# Proteins in the endometrial organoid region of a human embryo–endometrial organoid co-culture (rows 1–352 of 1056)

Human embryos were grown in a 3D co-culture with endometrial organoids, which are self-organising cultures of uterine glandular epithelium, to model the first days after implantation. At day 9 after fertilisation a co-culture was frozen and cryosectioned. The organoid part, away from the embryo, was cut out by laser-capture microdissection for microscale proteomics.

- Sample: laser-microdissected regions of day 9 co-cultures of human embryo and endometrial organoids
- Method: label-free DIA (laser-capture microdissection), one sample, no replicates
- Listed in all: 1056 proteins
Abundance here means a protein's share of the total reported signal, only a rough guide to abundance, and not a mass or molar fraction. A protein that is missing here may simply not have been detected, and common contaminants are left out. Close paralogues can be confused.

Actin, cytoplasmic 1 (ACTB/ACTG1): 3.1%; Histone H2A.Z (H2AZ1/H2AZ2): 3.1%; Histone H2B type 1-K (H2BC12/H2BC12L/H2BC5/…): 2.7%; Glyceraldehyde-3-phosphate dehydrogenase (GAPDH): 2.4%; Pyruvate kinase PKM (PKM): 2%; Keratin, type I cytoskeletal 18 (KRT18): 2%; Mucin-5B (MUC5B): 1.7%; Keratin, type II cytoskeletal 8 (KRT8): 1.7%; Protein S100-A6 (S100A6): 1.6%; Keratin, type I cytoskeletal 19 (KRT19): 1.6%; Keratin, type II cytoskeletal 7 (KRT7): 1.1%; Desmoplakin (DSP): 1.1%; Elongation factor 1-alpha 1 (EEF1A1): 1%; Histone H4 (H4C1): 1%; Fructose-bisphosphate aldolase A (ALDOA): 0.92%; Polyubiquitin-B (UBB/UBC/RPS27A/…): 0.87%; Histone H3.1 (H3C1/H3-3A/H3-4/…): 0.87%; Alpha-enolase (ENO1): 0.84%; Endoplasmin (HSP90B1): 0.78%; Zinc-alpha-2-glycoprotein (AZGP1): 0.77%; Heat shock cognate 71 kDa protein (HSPA8): 0.72%; Protein S100-A8 (S100A8): 0.63%; L-lactate dehydrogenase A chain (LDHA): 0.62%; Annexin A2 (ANXA2): 0.56%; Solute carrier family 2, facilitated glucose transporter member 1 (SLC2A1): 0.55%; Annexin A5 (ANXA5): 0.55%.
Annexin A4 (ANXA4): 0.54%; Anterior gradient protein 2 homolog (AGR2): 0.54%; Histone H1.4 (H1-4/H1-3/H1-2): 0.53%; Heat shock protein HSP 90-beta (HSP90AB1): 0.52%; Heterogeneous nuclear ribonucleoproteins C1/C2 (HNRNPC): 0.51%; Prelamin-A/C (LMNA): 0.47%; Junction plakoglobin (JUP): 0.47%; Peroxiredoxin-1 (PRDX1): 0.46%; Heat shock protein HSP 90-alpha (HSP90AA1): 0.44%; Protein S100-A9 (S100A9): 0.44%; Endoplasmic reticulum chaperone BiP (HSPA5): 0.39%; Heterogeneous nuclear ribonucleoproteins A2/B1 (HNRNPA2B1): 0.39%; Protein disulfide-isomerase A3 (PDIA3): 0.39%; Histone H1.5 (H1-5): 0.37%; ATP synthase F(1) complex subunit beta, mitochondrial (ATP5F1B): 0.36%; Heat shock protein beta-1 (HSPB1): 0.35%; Tropomyosin alpha-4 chain (TPM4): 0.34%; Profilin-1 (PFN1): 0.34%; Heat shock protein 75 kDa, mitochondrial (TRAP1): 0.33%; Tubulin beta-4B chain (TUBB4B): 0.33%; Triosephosphate isomerase (TPI1): 0.33%; Tubulin beta chain (TUBB): 0.32%; Tubulin alpha-1B chain (TUBA1B): 0.32%; Heat shock 70 kDa protein 6 (HSPA6): 0.31%; Phosphoglycerate kinase 1 (PGK1): 0.31%; Peroxiredoxin-5, mitochondrial (PRDX5): 0.29%.
Cytosolic non-specific dipeptidase (CNDP2): 0.29%; Elongation factor 2 (EEF2): 0.28%; Ezrin (EZR): 0.28%; Peptidyl-prolyl cis-trans isomerase A (PPIA): 0.28%; Heterogeneous nuclear ribonucleoprotein K (HNRNPK): 0.28%; Thioredoxin (TXN): 0.28%; Fatty acid-binding protein 5 (FABP5): 0.27%; Core histone macro-H2A.1 (MACROH2A1): 0.27%; 14-3-3 protein zeta/delta (YWHAZ): 0.26%; Transmembrane emp24 domain-containing protein 10 (TMED10): 0.26%; Elongation factor 1-gamma (EEF1G): 0.25%; Zinc finger CCCH domain-containing protein 11A (ZC3H11A): 0.25%; Superoxide dismutase [Mn], mitochondrial (SOD2): 0.25%; Laminin subunit beta-1 (LAMB1): 0.24%; Protein disulfide-isomerase A6 (PDIA6): 0.24%; Glucose-6-phosphate isomerase (GPI): 0.24%; Isocitrate dehydrogenase [NADP] cytoplasmic (IDH1): 0.24%; L-lactate dehydrogenase B chain (LDHB): 0.24%; Transgelin-2 (TAGLN2): 0.23%; Lamin-B1 (LMNB1): 0.22%; Vimentin (VIM): 0.22%; Nucleolin (NCL): 0.22%; Protein disulfide-isomerase A4 (PDIA4): 0.22%; Annexin A1 (ANXA1): 0.21%; Myosin light polypeptide 6 (MYL6): 0.21%; Prostaglandin G/H synthase 2 (PTGS2): 0.2%.
D-3-phosphoglycerate dehydrogenase (PHGDH): 0.2%; 14-3-3 protein gamma (YWHAG): 0.2%; Alpha-actinin-4 (ACTN4): 0.2%; Heterogeneous nuclear ribonucleoprotein A1 (HNRNPA1/HNRNPA1L2): 0.2%; 10 kDa heat shock protein, mitochondrial (HSPE1): 0.19%; Nucleophosmin (NPM1): 0.19%; Golgin subfamily A member 3 (GOLGA3): 0.19%; Protein S100-A14 (S100A14): 0.19%; Peroxiredoxin-2 (PRDX2): 0.19%; Stress-induced-phosphoprotein 1 (STIP1): 0.19%; Glutathione S-transferase P (GSTP1): 0.19%; Large ribosomal subunit protein uL2 (RPL8): 0.19%; Catalase (CAT): 0.18%; Large ribosomal subunit protein uL16 (RPL10): 0.18%; Sorcin (SRI): 0.18%; Serine/arginine-rich splicing factor 3 (SRSF3): 0.18%; Small ribosomal subunit protein uS3 (RPS3): 0.17%; ATP-dependent 6-phosphofructokinase, platelet type (PFKP): 0.17%; Myosin-9 (MYH9): 0.17%; Peroxiredoxin-6 (PRDX6): 0.17%; Transitional endoplasmic reticulum ATPase (VCP): 0.17%; Large ribosomal subunit protein eL18 (RPL18): 0.17%; Gelsolin (GSN): 0.17%; Large ribosomal subunit protein uL15 (RPL27A): 0.17%; Heat shock 70 kDa protein 1A (HSPA1A/HSPA1B): 0.16%; Malate dehydrogenase, mitochondrial (MDH2): 0.16%.
Actin-related protein 2/3 complex subunit 2 (ARPC2): 0.16%; Calcyphosin (CAPS): 0.16%; Plectin (PLEC): 0.16%; Adipocyte plasma membrane-associated protein (APMAP): 0.16%; Large ribosomal subunit protein uL23 (RPL23A): 0.16%; Neuroblast differentiation-associated protein AHNAK (AHNAK): 0.16%; Galectin-3 (LGALS3): 0.15%; Proteasome subunit alpha type-4 (PSMA4): 0.15%; Cathepsin D (CTSD): 0.15%; Transketolase (TKT): 0.15%; Small ribosomal subunit protein eS6 (RPS6): 0.15%; Guanine deaminase (GDA): 0.15%; ATP synthase F(1) complex subunit alpha, mitochondrial (ATP5F1A): 0.15%; Small ribosomal subunit protein uS5 (RPS2): 0.15%; Probable ATP-dependent RNA helicase DDX17 (DDX17): 0.15%; Proteasome subunit beta type-6 (PSMB6): 0.14%; Filamin-A (FLNA): 0.14%; Protein ERGIC-53 (LMAN1): 0.14%; F-box only protein 50 (NCCRP1): 0.14%; Ras-related protein Rab-1A (RAB1A): 0.14%; Laminin subunit alpha-1 (LAMA1): 0.14%; Dolichyl-diphosphooligosaccharide--protein glycosyltransferase 48 kDa subunit (DDOST): 0.14%; Sodium/potassium-transporting ATPase subunit beta-1 (ATP1B1): 0.14%; Isoaspartyl peptidase/L-asparaginase (ASRGL1): 0.14%; Large ribosomal subunit protein eL19 (RPL19): 0.14%; Vinculin (VCL): 0.14%.
Large ribosomal subunit protein eL31 (RPL31): 0.14%; Laminin subunit gamma-1 (LAMC1): 0.14%; Moesin (MSN): 0.14%; Nucleoside diphosphate kinase B (NME2): 0.14%; Small ribosomal subunit protein uS11 (RPS14): 0.14%; Heterogeneous nuclear ribonucleoprotein U (HNRNPU): 0.13%; Annexin A3 (ANXA3): 0.13%; Small ribosomal subunit protein uS4 (RPS9): 0.13%; Small ribosomal subunit protein RACK1 (RACK1): 0.13%; Programmed cell death 6-interacting protein (PDCD6IP): 0.13%; Filamin-B (FLNB): 0.13%; Protein S100-A11 (S100A11): 0.13%; T-complex protein 1 subunit theta (CCT8): 0.13%; Neutral alpha-glucosidase AB (GANAB): 0.13%; Protein disulfide-isomerase (P4HB): 0.13%; Ras GTPase-activating-like protein IQGAP1 (IQGAP1): 0.13%; Dolichyl-diphosphooligosaccharide--protein glycosyltransferase subunit 1 (RPN1): 0.13%; Lysozyme C (LYZ): 0.13%; Large ribosomal subunit protein eL6 (RPL6): 0.12%; ERO1-like protein alpha (ERO1A): 0.12%; Annexin A7 (ANXA7): 0.12%; Proteasome subunit alpha type-1 (PSMA1): 0.12%; Coatomer subunit beta' (COPB2): 0.12%; Large ribosomal subunit protein uL11 (RPL12): 0.12%; Galectin-7 (LGALS7): 0.12%; Protein POF1B (POF1B): 0.12%.
Transmembrane emp24 domain-containing protein 9 (TMED9): 0.12%; Nicotinamide N-methyltransferase (NNMT): 0.12%; 14-3-3 protein theta (YWHAQ): 0.12%; Cytoskeleton-associated protein 4 (CKAP4): 0.12%; Serine/arginine-rich splicing factor 6 (SRSF6): 0.11%; Spliceosome RNA helicase DDX39B (DDX39B): 0.11%; Dolichyl-diphosphooligosaccharide--protein glycosyltransferase subunit 2 (RPN2): 0.11%; Large ribosomal subunit protein uL30 (RPL7): 0.11%; C-1-tetrahydrofolate synthase, cytoplasmic (MTHFD1): 0.11%; Cofilin-1 (CFL1): 0.11%; Tumor-associated calcium signal transducer 2 (TACSTD2): 0.11%; Ferritin heavy chain (FTH1): 0.11%; Ubiquitin-conjugating enzyme E2 N (UBE2N): 0.11%; Peptidyl-prolyl cis-trans isomerase B (PPIB): 0.11%; Prolyl 4-hydroxylase subunit alpha-1 (P4HA1): 0.11%; 60 kDa heat shock protein, mitochondrial (HSPD1): 0.11%; WD repeat-containing protein 1 (WDR1): 0.11%; Extracellular matrix protein 1 (ECM1): 0.11%; Glucose-6-phosphate 1-dehydrogenase (G6PD): 0.11%; Small ribosomal subunit protein eS8 (RPS8): 0.11%; Heterogeneous nuclear ribonucleoprotein F (HNRNPF): 0.11%; Vesicular integral-membrane protein VIP36 (LMAN2): 0.11%; Non-selective voltage-gated ion channel VDAC2 (VDAC2): 0.11%; LIM and SH3 domain protein 1 (LASP1): 0.11%; Heterogeneous nuclear ribonucleoprotein R (HNRNPR): 0.11%; Large ribosomal subunit protein uL4 (RPL4): 0.11%.
Small ribosomal subunit protein uS2 (RPSA): 0.1%; Staphylococcal nuclease domain-containing protein 1 (SND1): 0.1%; Glutathione S-transferase Mu 3 (GSTM3): 0.1%; Guanine nucleotide-binding protein G(s) subunit alpha isoforms short (GNAS): 0.1%; Proteasome subunit alpha type-7 (PSMA7): 0.1%; Large ribosomal subunit protein uL18 (RPL5): 0.1%; Leucine-rich repeat-containing protein 59 (LRRC59): 0.1%; Adenosylhomocysteinase (AHCY): 0.099%; DNA repair nuclease/redox regulator APEX1 (APEX1): 0.099%; Elongation factor Tu, mitochondrial (TUFM): 0.099%; Tropomyosin alpha-3 chain (TPM3): 0.098%; Large ribosomal subunit protein eL22 (RPL22): 0.098%; Ubiquitin-like modifier-activating enzyme 1 (UBA1): 0.098%; 14-3-3 protein epsilon (YWHAE): 0.097%; Serine/arginine-rich splicing factor 7 (SRSF7): 0.097%; NACHT, LRR and PYD domains-containing protein 2 (NLRP2): 0.096%; Protein-glutamine gamma-glutamyltransferase 2 (TGM2): 0.096%; Small ribosomal subunit protein eS4, X isoform (RPS4X): 0.096%; 7-dehydrocholesterol reductase (DHCR7): 0.095%; Proliferation-associated protein 2G4 (PA2G4): 0.095%; Calreticulin (CALR): 0.094%; Glutathione synthetase (GSS): 0.093%; Solute carrier family 25 member 3 (SLC25A3): 0.093%; Bifunctional glutamate/proline--tRNA ligase (EPRS1): 0.093%; Plakophilin-1 (PKP1): 0.093%; Basigin (BSG): 0.093%.
Synaptic vesicle membrane protein VAT-1 homolog (VAT1): 0.093%; Glutathione reductase, mitochondrial (GSR): 0.092%; Ras-related protein Rab-11B (RAB11B): 0.091%; Histone H1.0 (H1-0): 0.09%; Farnesyl pyrophosphate synthase (FDPS): 0.09%; B-cell receptor-associated protein 31 (BCAP31): 0.089%; Quinone oxidoreductase (CRYZ): 0.088%; Myosin regulatory light chain 12B (MYL12B/MYL12A): 0.088%; PDZ and LIM domain protein 1 (PDLIM1): 0.088%; Large ribosomal subunit protein uL3 (RPL3): 0.087%; Malate dehydrogenase, cytoplasmic (MDH1): 0.087%; rRNA 2'-O-methyltransferase fibrillarin (FBL): 0.087%; Large ribosomal subunit protein uL14 (RPL23): 0.087%; Transaldolase (TALDO1): 0.087%; Spectrin alpha chain, non-erythrocytic 1 (SPTAN1): 0.086%; Annexin A11 (ANXA11): 0.086%; Large ribosomal subunit protein eL13 (RPL13): 0.086%; ADP-ribosylation factor 4 (ARF4): 0.085%; Actin-related protein 2/3 complex subunit 4 (ARPC4): 0.085%; ATP-dependent RNA helicase A (DHX9): 0.085%; Dolichyl-diphosphooligosaccharide--protein glycosyltransferase subunit DAD1 (DAD1): 0.085%; Large ribosomal subunit protein eL8 (RPL7A): 0.084%; Sodium/potassium-transporting ATPase subunit alpha-1 (ATP1A1): 0.084%; Procollagen-lysine,2-oxoglutarate 5-dioxygenase 2 (PLOD2): 0.084%; Ribosome-binding protein 1 (RRBP1): 0.084%; Mucin-1 (MUC1): 0.084%.
ADP/ATP translocase 2 (SLC25A5): 0.084%; Glutathione S-transferase omega-1 (GSTO1): 0.084%; Far upstream element-binding protein 2 (KHSRP): 0.084%; Small ribosomal subunit protein uS7 (RPS5): 0.083%; T-complex protein 1 subunit alpha (TCP1): 0.082%; Sarcoplasmic/endoplasmic reticulum calcium ATPase 2 (ATP2A2): 0.082%; Eukaryotic translation initiation factor 5A-1 (EIF5A): 0.082%; Translocon-associated protein subunit alpha (SSR1): 0.082%; X-ray repair cross-complementing protein 6 (XRCC6): 0.082%; Clathrin light chain A (CLTA): 0.08%; Aldehyde dehydrogenase 1A1 (ALDH1A1): 0.079%; ATP-dependent 6-phosphofructokinase, liver type (PFKL): 0.079%; Gamma-glutamylcyclotransferase (GGCT): 0.079%; Stress-70 protein, mitochondrial (HSPA9): 0.079%; Elongation factor 1-delta (EEF1D): 0.078%; Coatomer subunit beta (COPB1): 0.078%; Dynamin-2 (DNM2): 0.078%; T-complex protein 1 subunit gamma (CCT3): 0.078%; T-complex protein 1 subunit zeta (CCT6A): 0.078%; Actin-related protein 3 (ACTR3): 0.077%; Desmoglein-2 (DSG2): 0.077%; Activated RNA polymerase II transcriptional coactivator p15 (SUB1): 0.077%; Chloride intracellular channel protein 1 (CLIC1): 0.077%; Small ribosomal subunit protein uS13 (RPS18): 0.076%; Mucin-16 (MUC16): 0.076%; Protein SPMIP7 (SPMIP7): 0.076%.
Small ribosomal subunit protein eS1 (RPS3A): 0.076%; Mannosyl-oligosaccharide glucosidase (MOGS): 0.075%; NADPH--cytochrome P450 reductase (POR): 0.075%; Proteasome subunit beta type-4 (PSMB4): 0.075%; Nicotinate-nucleotide pyrophosphorylase [carboxylating] (QPRT): 0.075%; Non-selective voltage-gated ion channel VDAC1 (VDAC1): 0.074%; Poly(rC)-binding protein 1 (PCBP1): 0.074%; Heterogeneous nuclear ribonucleoprotein L (HNRNPL): 0.074%; Polypyrimidine tract-binding protein 1 (PTBP1): 0.074%; Proteasome subunit alpha type-6 (PSMA6): 0.073%; Phosphoglycerate mutase 1 (PGAM1): 0.073%; Elongation factor 1-beta (EEF1B2): 0.073%; 14-3-3 protein beta/alpha (YWHAB): 0.072%; ELAV-like protein 1 (ELAVL1): 0.072%; Hepatoma-derived growth factor (HDGF): 0.071%; Heterogeneous nuclear ribonucleoprotein A3 (HNRNPA3): 0.071%; Complement C3 (C3): 0.071%; Lamina-associated polypeptide 2, isoforms beta/gamma (TMPO): 0.071%; Nidogen-1 (NID1): 0.071%; T-complex protein 1 subunit beta (CCT2): 0.071%; Spectrin beta chain, non-erythrocytic 1 (SPTBN1): 0.071%; Periplakin (PPL): 0.071%; L-xylulose reductase (DCXR): 0.071%; Large ribosomal subunit protein uL6 (RPL9): 0.07%; Heterogeneous nuclear ribonucleoprotein H3 (HNRNPH3): 0.07%; Guanine nucleotide-binding protein G(I)/G(S)/G(T) subunit beta-2 (GNB2): 0.07%.
CD166 antigen (ALCAM): 0.07%; Serine/arginine-rich splicing factor 1 (SRSF1): 0.07%; Ras-related protein Rab-14 (RAB14): 0.069%; Beta-hexosaminidase subunit beta (HEXB): 0.069%; Fatty acid synthase (FASN): 0.068%; Protein SET (SET): 0.068%; Small ribosomal subunit protein uS15 (RPS13): 0.068%; Calnexin (CANX): 0.068%; 6-phosphogluconate dehydrogenase, decarboxylating (PGD): 0.068%; Coatomer subunit alpha (COPA): 0.067%; Polyadenylate-binding protein 1 (PABPC1): 0.067%; Calpain-1 catalytic subunit (CAPN1): 0.066%; Large ribosomal subunit protein eL15 (RPL15): 0.066%; Small ribosomal subunit protein eS19 (RPS19): 0.066%; Large ribosomal subunit protein uL10 (RPLP0): 0.065%; Regulator of chromosome condensation (RCC1): 0.065%; Interleukin enhancer-binding factor 2 (ILF2): 0.065%; Vesicle-trafficking protein SEC22b (SEC22B): 0.065%; Endoplasmic reticulum resident protein 29 (ERP29): 0.065%; F-actin-capping protein subunit beta (CAPZB): 0.064%; U2 small nuclear ribonucleoprotein A' (SNRPA1): 0.064%; Isoleucine--tRNA ligase, cytoplasmic (IARS1): 0.064%; GTP-binding nuclear protein Ran (RAN): 0.064%; Galectin-1 (LGALS1): 0.063%; EF-hand domain-containing protein D2 (EFHD2): 0.063%; ATP-citrate synthase (ACLY): 0.063%.
Prosaposin (PSAP): 0.063%; Endoplasmic reticulum resident protein 44 (ERP44): 0.063%; Single-stranded DNA-binding protein, mitochondrial (SSBP1): 0.063%; Ubiquitin thioesterase OTUB1 (OTUB1): 0.062%; Aspartate aminotransferase, cytoplasmic (GOT1): 0.062%; Cytoplasmic dynein 1 heavy chain 1 (DYNC1H1): 0.061%; Nicotinamide phosphoribosyltransferase (NAMPT): 0.061%; Small ribosomal subunit protein uS8 (RPS15A): 0.061%; ATP synthase peripheral stalk subunit OSCP, mitochondrial (ATP5PO): 0.061%; AP-2 complex subunit mu (AP2M1): 0.061%; Bleomycin hydrolase (BLMH): 0.06%; Trifunctional enzyme subunit beta, mitochondrial (HADHB): 0.06%; Lamin-B2 (LMNB2): 0.06%; Integrin beta-1 (ITGB1): 0.059%; RuvB-like 1 (RUVBL1): 0.059%; Very long-chain specific acyl-CoA dehydrogenase, mitochondrial (ACADVL): 0.059%; Small ribosomal subunit protein uS10 (RPS20): 0.059%; N-acetylneuraminate-9-phosphate synthase (NANS): 0.058%; Serpin A12 (SERPINA12): 0.058%; Src substrate cortactin (CTTN): 0.058%; Alpha-1-antichymotrypsin (SERPINA3): 0.058%; Splicing factor 3B subunit 2 (SF3B2): 0.058%; Prohibitin-2 (PHB2): 0.057%; Proteasome subunit beta type-1 (PSMB1): 0.057%; Thioredoxin domain-containing protein 5 (TXNDC5): 0.057%; Ras-related protein Rab-7a (RAB7A): 0.057%.
Transmembrane emp24 domain-containing protein 4 (TMED4): 0.057%; Clathrin heavy chain 1 (CLTC): 0.057%; RuvB-like 2 (RUVBL2): 0.057%; Ribonuclease inhibitor (RNH1): 0.057%; Hypoxia up-regulated protein 1 (HYOU1): 0.057%; Importin subunit beta-1 (KPNB1): 0.056%; Cathepsin B (CTSB): 0.056%; Sorbitol dehydrogenase (SORD): 0.056%; Sorting nexin-2 (SNX2): 0.056%; Laminin subunit alpha-3 (LAMA3): 0.056%; X-ray repair cross-complementing protein 5 (XRCC5): 0.056%; Arf-GAP domain and FG repeat-containing protein 1 (AGFG1): 0.056%; Arginine--tRNA ligase, cytoplasmic (RARS1): 0.056%; Rho-related GTP-binding protein RhoC (RHOC): 0.055%.

The list resembles glandular epithelium: keratins 7, 8, 18 and 19 and desmoplakin sit near the top alongside secreted products typical of endometrial glands such as mucin-5B, AGR2 and zinc-alpha-2-glycoprotein, and plakoglobin is also present. Glycolytic enzymes (GAPDH, PKM, aldolase, enolase, LDHA) and the glucose transporter GLUT1 are also prominent. S100A8 and S100A9 can be made by epithelial cells, but in this region they may partly reflect a trace of immune-cell material.